## TEKT1, Tektin-1, Bos taurus [Q32KZ9]

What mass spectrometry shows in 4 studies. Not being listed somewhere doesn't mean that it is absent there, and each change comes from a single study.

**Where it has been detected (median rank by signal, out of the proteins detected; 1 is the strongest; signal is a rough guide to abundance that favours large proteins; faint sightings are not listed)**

sperm	#220 of 1700 (3 studies, 220 to 310)

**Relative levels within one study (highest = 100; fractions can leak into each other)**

oviduct decellularized extracellular matrix 100

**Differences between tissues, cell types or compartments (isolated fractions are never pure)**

endometrium vs oviduct — Bos taurus decellularized extracellular matrix — quantified only in oviduct (n=10)